Mus musculus Vps28, Vacuolar protein sorting-associated protein 28 homolog

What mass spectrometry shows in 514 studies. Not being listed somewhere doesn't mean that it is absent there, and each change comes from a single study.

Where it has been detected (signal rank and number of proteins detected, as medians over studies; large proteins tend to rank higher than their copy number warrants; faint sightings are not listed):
cortical thymic epithelial cells	rank 89 of 2900 (1 study)
kidney glomerulus	rank 390 of 8800 (1 study)
spinal cord macrophages	rank 960 of 8400 (1 study)
colon (Mus musculus with Citrobacter rodentium)	rank 1100 of 4700 (1 study)
Hepa 1-6 cells	rank 1300 of 6100 (2 studies, 1200 to 1300)
pancreatic cancer cells	rank 1400 of 7100 (1 study)
primary neurons	rank 1700 of 9200 (1 study)
cultured hippocampal neurons	rank 1200 of 4400 (1 study)
Hoxb8-derived macrophages	rank 1400 of 5100 (2 studies, 1200 to 1600)
spinal cord	rank 1400 of 5300 (2 studies, 1100 to 1800)
cardiac outflow tract	rank 1600 of 6200 (1 study)
round spermatids	rank 1600 of 6100 (2 studies, 1100 to 2100)
sciatic nerve	rank 1800 of 6400 (5 studies, 1400 to 2900)
cortical neurons	rank 1600 of 5200 (8 studies, middle half 1400 to 1900)
cardiac endothelial cells	rank 1000 of 2100 (1 study)
AML12 cells	rank 1400 of 4100 (3 studies, 1200 to 2300)
dentate gyrus granule cell layer	rank 1400 of 3700 (1 study)
hippocampal CA pyramidal cell layer	rank 1400 of 3800 (1 study)
lung neutrophils	rank 1500 of 4200 (1 study)
C2C12 myotubes	rank 1400 of 3600 (3 studies, 1400 to 4000)
embryonic cerebral cortex	rank 1900 of 6200 (2 studies, 1400 to 2300)
macrophages	rank 1800 of 5500 (2 studies, 1400 to 2200)
cultured microglia	rank 2000 of 7000 (1 study)
neocortex	rank 1700 of 5100 (1 study)
NCU10K cells	rank 1500 of 3600 (1 study)
nucleus accumbens	rank 1800 of 5400 (1 study)
microglia	rank 2000 of 6100 (8 studies, middle half 1800 to 2400)
retina	rank 1700 of 4500 (9 studies, middle half 1100 to 2100)
bone marrow-derived macrophages	rank 2000 of 6200 (7 studies, 1100 to 3500)
glomeruli	rank 2500 of 9700 (1 study)
thymus	rank 2300 of 7800 (3 studies, 2100 to 3200)
calvarial osteoblasts	rank 1800 of 4800 (1 study)
diaphragm	rank 2000 of 6100 (1 study)
RAW264.7 cells (Mus musculus with Streptococcus suis)	rank 1400 of 2800 (1 study)
MutuDC cells	rank 2100 of 6400 (1 study)
mammary tumor cells	rank 1400 of 2700 (1 study)
B16 cells	rank 2000 of 5600 (1 study)
immortalized bone marrow-derived macrophages	rank 1700 of 3900 (4 studies, 180 to 3500)
intestine	rank 2400 of 7800 (2 studies, 2200 to 2600)
mast cells	rank 2200 of 6600 (1 study)
thalamus	rank 2600 of 8800 (1 study)
muscle	rank 1600 of 3500 (1 study)
cortical GFP-negative cells	rank 1900 of 4700 (1 study)
blood basophils	rank 1700 of 3700 (1 study)
rectus femoris muscle	rank 1400 of 2700 (1 study)
B16-F10 cells	rank 2400 of 7400 (1 study)
activated CD4+ T cells	rank 1900 of 4600 (2 studies, 1700 to 2100)
tibialis anterior muscle	rank 1300 of 2300 (2 studies, 870 to 1800)
γδT17 cells	rank 2200 of 6100 (1 study)
peritoneal macrophages	rank 2300 of 6800 (1 study)
spinal cord stem cell cultures	rank 2000 of 4900 (1 study)
small cell lung cancer cells	rank 2100 of 5700 (1 study)
pancreas	rank 2400 of 7400 (2 studies, 2400 to 2500)
CD4+ T cells	rank 2300 of 6100 (7 studies, 1500 to 4500)
cortical neurons (Mus musculus with West Nile virus)	rank 2000 of 4800 (1 study)
jejunum	rank 2400 of 6700 (2 studies, 2100 to 2600)
alveolar macrophages	rank 1900 of 4000 (1 study)
soleus muscle	rank 2000 of 4800 (5 studies, 770 to 2700)
heart	rank 2000 of 4600 (19 studies, middle half 1700 to 2300)
cortical cultures (Mus musculus with Human alphaherpesvirus 1)	rank 1900 of 4100 (1 study)
Ba/F3 cells	rank 2200 of 5300 (2 studies, 1900 to 2400)
blood progenitor cells	rank 2700 of 8300 (1 study)
embryonic fibroblasts	rank 2200 of 5500 (21 studies, middle half 1900 to 2900)
neural retina	rank 2400 of 6200 (2 studies, 1700 to 3100)
reticulocytes	rank 1300 of 2000 (1 study)
large intestine	rank 2600 of 7300 (1 study)
brain	rank 2200 of 5200 (34 studies, middle half 1900 to 2600)
peripheral nerve	rank 1700 of 2900 (1 study)
hypothalamus	rank 2400 of 6300 (5 studies, 1600 to 4700)
brain endothelial cells	rank 2200 of 4900 (4 studies, 1900 to 3800)
BV-2 cells	rank 2600 of 7100 (2 studies)
paw skin	rank 2600 of 6900 (2 studies, 2200 to 3000)
gastrocnemius muscle	rank 1800 of 3400 (4 studies, 820 to 2500)
striatum	rank 2300 of 5700 (7 studies, 1900 to 3200)
hippocampal neurons	rank 2700 of 7300 (2 studies, 2600 to 2800)
cortical cultures	rank 2000 of 4200 (1 study)
podocytes	rank 2700 of 7400 (1 study)
T-cell blasts	rank 2000 of 4100 (1 study)
blastocyst	rank 2000 of 4200 (1 study)
naive CD4+ T cells	rank 2000 of 3800 (1 study)
cerebral cortex	rank 2500 of 6500 (10 studies, middle half 1900 to 2700)
spleen T cells	rank 1800 of 3300 (1 study)
lens	rank 1700 of 3100 (2 studies, 1500 to 2000)
astrocytes	rank 2600 of 6800 (2 studies, 2100 to 3100)
pluripotent stem cells	rank 2700 of 7000 (1 study)
natural killer cells	rank 2200 of 4600 (2 studies, 1200 to 3100)
pancreatic epithelial cells	rank 2400 of 5400 (1 study)
iKras PDAC cells	rank 2300 of 5100 (1 study)
bEnd.3 cells	rank 2400 of 5300 (2 studies, 2200 to 2500)
hematopoietic progenitor cells	rank 2600 of 6600 (1 study)
glomerulus	rank 2500 of 6100 (3 studies, 900 to 4200)
CD8+ T cells	rank 2700 of 6700 (12 studies, middle half 2100 to 3100)
spermatocytes	rank 2700 of 7000 (1 study)
reprogrammed hepatocytes	rank 2000 of 3800 (1 study)
pericytes	rank 2300 of 5000 (1 study)
prefrontal cortex	rank 2500 of 5600 (4 studies, 1700 to 3000)
intestinal organoids	rank 2200 of 4600 (3 studies, 1800 to 2800)
gonadal adipose tissue	rank 2600 of 6400 (1 study)
cecum	rank 2200 of 4200 (1 study)
NIH-3T3 cells	rank 2200 of 4600 (6 studies, 1500 to 2700)
Purkinje cells	rank 1700 of 2600 (1 study)
heart left ventricle	rank 2300 of 4600 (2 studies, 2000 to 2500)
hippocampus	rank 2300 of 4900 (28 studies, middle half 2100 to 2700)
splenic red pulp macrophages	rank 2700 of 6400 (1 study)
LLC cells	rank 2500 of 5500 (1 study)
fibroblasts	rank 2700 of 6400 (2 studies, 2000 to 3400)
lung adenocarcinoma cells	rank 2500 of 5500 (1 study)
posterior presomitic mesoderm	rank 2900 of 7400 (1 study)
stomach	rank 3000 of 7700 (3 studies, 2800 to 3400)
midbrain	rank 2400 of 5100 (1 study)
quadriceps muscle	rank 2300 of 4700 (2 studies, 2200 to 2400)
dorsal root ganglion	rank 3200 of 8800 (2 studies, 3100 to 3300)
pancreatic cancer organoids	rank 2400 of 5100 (1 study)
mixed forebrain culture	rank 2000 of 3300 (1 study)
cytotoxic T cells	rank 2800 of 6600 (5 studies, 2000 to 3200)
T cells	rank 2900 of 6800 (2 studies, 2800 to 2900)
ileum	rank 2700 of 6100 (1 study)
left ventricle	rank 2400 of 4700 (4 studies, 1700 to 2700)
somites	rank 3000 of 7500 (1 study)
kidney medullary cells	rank 2300 of 4200 (1 study)
anterior presomitic mesoderm	rank 3000 of 7500 (1 study)
cardiomyocytes	rank 2700 of 5800 (2 studies, 1500 to 3800)
gonadal white adipocytes	rank 3100 of 7600 (1 study)
cortex	rank 2600 of 5400 (2 studies, 2200 to 3000)
head	rank 2700 of 5800 (1 study)
distal colon	rank 2700 of 6000 (1 study)
corpus callosum	rank 2500 of 5100 (2 studies, 1700 to 3400)
sperm	rank 2400 of 4600 (2 studies, 2200 to 2600)
lung	rank 2800 of 6000 (14 studies, middle half 2300 to 3000)
proximal colon	rank 2700 of 5900 (1 study)
colon	rank 3400 of 8800 (3 studies, 3200 to 3800)
testis	rank 2700 of 5900 (7 studies, 790 to 3100)
spleen	rank 3200 of 8100 (7 studies, 2300 to 4100)
embryo head	rank 3100 of 7400 (1 study)
bone marrow neutrophils	rank 2300 of 4100 (2 studies, 2100 to 2500)
preCFU-E bone marrow progenitors	rank 2400 of 4400 (1 study)
spermatogonia	rank 3100 of 7300 (1 study)
forebrain	rank 3200 of 7600 (1 study)
kidney tubules	rank 2800 of 6100 (2 studies, 2400 to 3300)
Hoxb8-derived neutrophils	rank 2300 of 3900 (1 study)
lung tumor	rank 2600 of 5000 (2 studies, 2200 to 3000)
prostate	rank 2000 of 3100 (2 studies, 2000 to 2100)
right ventricle	rank 2500 of 4800 (2 studies, 2400 to 2700)
retinal progenitor cells	rank 2500 of 4700 (1 study)
ML-1 cells	rank 3100 of 7000 (1 study)
primary hepatocytes	rank 2600 of 4900 (2 studies, 1900 to 3300)
LM3 cells	rank 2800 of 5800 (1 study)
heart infarct border zone	rank 2000 of 2900 (1 study)
CLU177 cells	rank 2400 of 4100 (1 study)
cerebellum	rank 2900 of 6000 (7 studies, 1300 to 3900)
activated splenocytes	rank 2700 of 5000 (1 study)
RAW264.7 cells	rank 2700 of 5300 (3 studies, 2500 to 3400)
frontal cortex	rank 2800 of 5400 (2 studies, 2600 to 3000)
liver-recruited macrophages	rank 2600 of 4600 (1 study)
peritoneal mast cells	rank 2600 of 4700 (1 study)
neural stem cells	rank 2400 of 4000 (3 studies, 1200 to 2500)
embryo	rank 2900 of 5700 (1 study)
neuroblastoma tumor	rank 3500 of 8200 (2 studies, 2900 to 4100)
preosteoclasts	rank 2900 of 5600 (1 study)
skeletal muscle	rank 2400 of 3800 (9 studies, middle half 2200 to 2500)
cortico-hippocampal neurons	rank 2400 of 3800 (1 study)
liver	rank 2900 of 5500 (51 studies, middle half 2500 to 3300)
Hoxb8 progenitor cells	rank 2700 of 4800 (1 study)
subcutaneous white adipose tissue	rank 3100 of 6100 (3 studies, 2600 to 3700)
CGR8 cells	rank 3100 of 6000 (1 study)
pancreatic islets	rank 3100 of 5900 (3 studies, 2900 to 4200)
dentate gyrus	rank 2800 of 4700 (1 study)
B cells	rank 3300 of 6800 (2 studies, 2800 to 3800)
peritoneal exudate cells	rank 2800 of 4700 (1 study)
MIN6 cells	rank 3700 of 8300 (1 study)
hippocampal graft (Homo sapiens with Mus musculus)	rank 3500 of 7600 (1 study)
olfactory bulb	rank 2500 of 3600 (3 studies, 1600 to 3100)
mammary xenograft tumor (Homo sapiens with Mus musculus)	rank 3700 of 8100 (1 study)
kidney	rank 3200 of 6300 (14 studies, middle half 2500 to 3700)
ovary	rank 3400 of 6900 (2 studies, 3100 to 3800)
embryonic stem cells	rank 2900 of 5000 (21 studies, middle half 2500 to 3300)
bone marrow inflammatory monocytes	rank 3400 of 6700 (1 study)
back skin	rank 2500 of 3600 (1 study)
hepatoma cells	rank 3900 of 8600 (1 study)
preMegE bone marrow progenitors	rank 2700 of 4200 (1 study)
GT1-7 cells	rank 2600 of 3700 (1 study)
intestinal epithelial cells	rank 3600 of 7300 (1 study)
epididymal white adipose tissue	rank 3100 of 5500 (4 studies, 3000 to 4200)
mIMCD-3 cells	rank 3000 of 5100 (2 studies, 2700 to 3400)
lymph node T cells	rank 3600 of 7000 (1 study)
colon epithelial cells	rank 3300 of 5800 (4 studies, 2300 to 3900)
activated B cells	rank 3800 of 7800 (2 studies, 3800 to 3900)
E0771 cells	rank 3400 of 6000 (1 study)
BMA3.1A7 cells	rank 3300 of 5500 (1 study)
AML cells	rank 3300 of 5600 (1 study)
adipose tissue	rank 3600 of 6500 (1 study)
Pfa1 cells	rank 2800 of 4100 (1 study)
C2C12 cells	rank 3500 of 6100 (2 studies, 2000 to 4900)
brown adipose tissue	rank 3500 of 6100 (3 studies, 3000 to 5000)
small intestine	rank 3700 of 6900 (1 study)
spleen B cells	rank 3500 of 5900 (2 studies, 3400 to 3500)
aorta	rank 3000 of 4400 (3 studies, 2200 to 3000)
subcutaneous adipose tissue	rank 3600 of 6200 (2 studies, 2300 to 4900)
bone marrow	rank 4000 of 7600 (2 studies, 3900 to 4100)
lung fibroblasts	rank 3800 of 7100 (1 study)
marginal zone B cells	rank 3300 of 4900 (1 study)
splenic marginal zone B cells	rank 3300 of 4900 (1 study)
liver sinusoidal endothelial cells	rank 3800 of 6500 (1 study)
gastruloids	rank 3300 of 5000 (1 study)
Th2 cells	rank 4000 of 7200 (2 studies, 3300 to 4800)
J774A.1 cells	rank 3700 of 5900 (1 study)
cancer-associated fibroblasts	rank 3600 of 5500 (1 study)
immortalized macrophages	rank 3400 of 4900 (1 study)
blood myeloid cells	rank 3900 of 6000 (1 study)
thoracic aorta	rank 4400 of 7900 (1 study)
tenocytes	rank 3900 of 6200 (1 study)
primary myoblasts	rank 3900 of 6000 (1 study)
IMG microglial cells	rank 4500 of 8100 (1 study)
visceral adipose tissue	rank 5100 of 8700 (1 study)
hepatocytes	rank 4800 of 7700 (2 studies, 4300 to 5300)
MH22a cells	rank 4400 of 6300 (1 study)

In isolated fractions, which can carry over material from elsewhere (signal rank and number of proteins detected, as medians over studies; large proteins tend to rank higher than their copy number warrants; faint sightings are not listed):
RAW264.7 cells, exosomes	rank 33 of 790 (1 study)
B16-F1 cells, extracellular vesicles	rank 94 of 1500 (1 study)
B16-F1R2 cells, extracellular vesicles	rank 110 of 1500 (1 study)
cytotoxic T cells, extracellular vesicles	rank 120 of 1500 (1 study)
T-cell blasts, exosomes	rank 190 of 3100 (1 study)
B16-F10 cells, extracellular vesicles	rank 140 of 1400 (2 studies, 99 to 180)
dermal microvascular endothelial cells, extracellular vesicles	rank 330 of 3300 (1 study)
T cells, extracellular vesicles	rank 160 of 620 (1 study)
67NR cells, extracellular vesicles	rank 150 of 510 (1 study)
T-cell blasts, T-cell immunological synaptosomes	rank 390 of 3300 (1 study)
Melan-A cells, extracellular vesicles	rank 210 of 830 (1 study)
MC3T3-E1 cells, matrix vesicles	rank 360 of 1600 (1 study)
brain endothelial cells, extracellular vesicles	rank 760 of 4900 (1 study)
E0771 LM2 cells, plasma membrane	rank 870 of 3300 (1 study)
cortical neuron neurites, neurites	rank 1000 of 4500 (1 study)
bone marrow, cytoplasm	rank 1800 of 7300 (1 study)
cerebral cortex, synaptoneurosomes	rank 2000 of 8600 (1 study)
cortical neuron soma, soma	rank 1700 of 5800 (1 study)
hippocampus, cytosol	rank 2200 of 7800 (1 study)
cerebral cortex, cytosol	rank 2300 of 8200 (1 study)
cerebral cortex, synaptosomes	rank 2400 of 8100 (1 study)

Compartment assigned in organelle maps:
cytoplasm (UniProt gives cell membrane and late endosome membrane)	liver

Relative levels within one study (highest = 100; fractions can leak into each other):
brain 100, heart 96, skeletal muscle 83, large intestine 76, down to bone marrow 38
fractions of neural stem cells: whole 100, cytosol 93, nucleus 38
fractions of 4T1 cells: small extracellular vesicles 100, large extracellular vesicles 2, motile vesicles 2, blebbisomes 2, down to 2800 g pellet 1

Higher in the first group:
activated vs naive, in primary B cells from mouse lymph nodes: 1.6-fold (n=3)
TLR9 ligand added vs none, in wild-type B cells stimulated with anti-IgM and anti-CD40, in splenic CD23+ B cells from mice, purified and stimulated in vitro: 1.4-fold (n=4)
TLR9 ligand added vs none, in Rock1 knockout B cells stimulated with anti-IgM and anti-CD40, in splenic CD23+ B cells from mice, purified and stimulated in vitro: 1.3-fold (n=4)
blastocyst vs full-grown oocyte, in blastocysts from C57BL/6J female x PWK/PhJ male mice, cultured in vitro from 8-cell embryos vs full-grown oocytes of C57BL/6J female mice: quantified only in Blastocyst (n=2)
day 21 vs day 7 of osteogenic differentiation, in matrix vesicles isolated from extracellular matrix of MC3T3-E1 mouse osteoblast cultures: 1.5-fold (n=3)

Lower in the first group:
trametinib plus nintedanib (3 days) vs untreated, in secreted proteins in concentrated culture supernatant of mouse 9091 pancreatic cancer cells: 1.8-fold (n=3)
CD3/CD28 stimulation for 48 h vs not stimulated, Foxk1 knockout, in CD8+ T cells from wild-type mice: 1.5-fold (n=4)
insulin glargine vs vehicle, in Atm knockout, in cerebellum of adult mice: 1.5-fold (n=3)
wild-type C. rodentium-attached cells (6 dpi) vs uninfected, in EpCAM+ colonic epithelial cells sorted from distal colon of C57BL/6 mice: 1.9-fold (n=3)
CRM12 C. rodentium-attached cells (6 dpi) vs uninfected, in EpCAM+ colonic epithelial cells sorted from distal colon of C57BL/6 mice: 1.8-fold (n=3)
wild-type Citrobacter rodentium infection vs uninfected, in intestinal epithelial cells isolated from the colon of mice: 1.4-fold (n=2)
osmotic stress (sucrose 450 mosm/L, 24 h) vs control medium, both mock transfected, in mouse embryonic fibroblast (MEF) cells: 4.4-fold (n=5)
valinomycin vs vehicle, in mouse NIH-3T3 fibroblasts: quantified only in DMSO control (n=3)
cycloheximide vs control, in mouse NIH/3T3 fibroblasts: 1.8-fold (n=4)

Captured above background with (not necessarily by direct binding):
HA-IKZF1 wild-type pull-down vs control cells pull-down, in anti-HA pull-downs from mouse B3 pre-B cells: quantified only in IKZF1 wild type (n=3)
anti-MYT1L pull-down vs IgG control, in wild-type mice, in immunoprecipitates from brain hemispheres of newborn (P0) mice: quantified only in WT MYT1L IP (n=3)
anti-MYT1L pull-down vs IgG control, in heterozygous Myt1l mutant mice, in immunoprecipitates from brain hemispheres of newborn (P0) mice: quantified only in HET MYT1L IP (n=3)
anti-MYT1L pull-down vs IgG control, in homozygous Myt1l mutant mice, in immunoprecipitates from brain hemispheres of newborn (P0) mice: quantified only in HOM MYT1L IP (n=3)
10 µM sterculic acid vs vehicle, no LPS, in streptavidin pull-downs of biotin-tetrazine clicked proteins from mouse DC2.4 dendritic cells: 2-fold (n=3)
anti-α5 IP vs anti-Gria2/3 control IP, in immunoprecipitates from mouse hippocampus extract: 2.5-fold (n=4)
TMEM192-3xHA anti-HA LysoIP vs untagged background, cells without human APOE, in anti-HA lysosome immunoprecipitates from mouse Neuro-2a neuroblastoma cells: 7-fold (n=3)
anti-α5 IP vs anti-Gria2/3 control IP, in immunoprecipitates from mouse olfactory bulb extract: 2-fold (n=4)
Anxa1-Cre APEX2 pull-down vs Cre-negative control, Lrrk2 G2019S vehicle, in streptavidin pull-downs of APEX2-biotinylated proteins from the substantia nigra pars compacta of adult mice with Anxa1-Cre-targeted dopamine neurons: quantified only in G2019S vehicle (n=3)

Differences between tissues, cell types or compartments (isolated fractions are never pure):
MoVes vs small EVs, in extracellular vesicles from mouse 4T1 breast cancer cells: 58-fold lower (n=3)
MoVes vs large EVs, in extracellular vesicles from mouse 4T1 breast cancer cells: 1.7-fold lower (n=3)
kidney vs brain, in Mus musculus: 1.5-fold lower (n=2)
kidney vs liver, ZT4, in Mus musculus nuclear extract: 2.1-fold higher (n=3)
liver vs brain, in Mus musculus: 1.4-fold lower (n=2)
nucleus vs whole cell input, in mouse neural stem cells: 2.5-fold lower (n=4)
nucleus vs cytosol, in mouse neural stem cells: 2.5-fold lower (n=4)
pDC vs cDC1, in Mus musculus: 1.9-fold lower (n=4)
TIS vs parental cell lysate, in Mus musculus T-cell blasts: 18-fold higher (n=3)
exosomes vs parental cell lysate, in Mus musculus T-cell blasts: 67-fold higher (n=3)
TIS vs parental cell lysate, in Mus musculus T-cell blasts: 9.1-fold higher (n=3)
exosomes vs parental cell lysate, in Mus musculus T-cell blasts: 35-fold higher (n=3)
CD8+ vs CD4+ T-cell blast lysate, in Mus musculus T-cell blasts: 2-fold higher (n=3)